nadC (Quinolinate phosphoribosyltransferase [decarboxylating]) in Cupriavidus metallidurans

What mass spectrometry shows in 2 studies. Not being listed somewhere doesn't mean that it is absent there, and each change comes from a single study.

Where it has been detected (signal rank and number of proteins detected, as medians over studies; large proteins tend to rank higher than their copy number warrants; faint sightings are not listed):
  cultured cells | #880 of 1900 (2 studies, 560 to 1200)

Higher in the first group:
  copper (5 days) vs untreated, in Cupriavidus metallidurans CH34 cells in mineral water: 2.1-fold (n=3)
  copper ions (3 days) vs untreated, in Cupriavidus metallidurans CH34 cells in mineral water: 2.6-fold (n=3)